**Caenorhabditis elegans ttr-26, TransThyretin-Related family domain**

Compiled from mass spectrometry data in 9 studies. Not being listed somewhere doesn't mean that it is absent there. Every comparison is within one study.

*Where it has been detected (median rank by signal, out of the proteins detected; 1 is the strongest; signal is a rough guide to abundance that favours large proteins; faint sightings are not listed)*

• adult worm — rank 470 of 1900 (1 study)
• dauer larva — rank 1700 of 3100 (1 study)
• young adult — rank 3200 of 5400 (1 study)
• whole animal — rank 3800 of 6000 (1 study)

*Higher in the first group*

• single whole adult Caenorhabditis elegans worms; adult day 10 vs adult day 1: quantified only in Day 10 (n=10)
• single whole adult Caenorhabditis elegans worms; adult day 5 vs adult day 1: quantified only in Day 5 (n=11)
• whole L1 larvae of Caenorhabditis elegans (wild type N2); UV-B (60 mJ/cm2, 6 h) vs mock treatment: 7.3× (n=5)
• whole L1 larvae of Caenorhabditis elegans lin-52(n771) mutants; UV-B (60 mJ/cm2, 6 h) vs mock treatment: 6.2× (n=5)
• insoluble protein aggregates from Caenorhabditis elegans; day 6 vs day 0, wild type: quantified only in wt D6 (n=3)
• whole adult C. elegans worms; day 5 vs day 1 of adulthood, wild type: 1.8× (n=4)
• whole adult C. elegans worms; day 15 vs day 1 of adulthood, wild type: 4.1× (n=4)
• whole adult C. elegans worms; daf-2(e1370) vs wild type, both at day 15 of adulthood: 4.1× (n=4)
• whole adult Caenorhabditis elegans worms fed E. coli HT115; adult day 12 vs adult day 2, both control RNAi: 4.5× (n=5)
• whole 4-day-old adult Caenorhabditis elegans EG1285 unc-47p::GFP GABAergic reporter worms; 200 µg/mL silica nanoparticles vs water mock control: 1.7× (n=6)

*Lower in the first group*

• whole daf-2(e1370) mutant Caenorhabditis elegans larvae; L3 larvae (exiting dauer) vs dauer larvae: 4.8× (n=3)